Ribonucleoside-diphosphate reductase (nrdE), Clostridioides difficile [Q184I5]

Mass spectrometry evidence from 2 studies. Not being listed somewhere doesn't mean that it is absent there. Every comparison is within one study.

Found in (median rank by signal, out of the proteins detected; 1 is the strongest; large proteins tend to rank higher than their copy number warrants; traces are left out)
- spores — rank 100 of 1100 (1 study)
- cultured cells (Clostridioides difficile with Agathobacter rectalis) — rank 820 of 1700 (1 study)
- cultured cells — rank 880 of 1900 (1 study)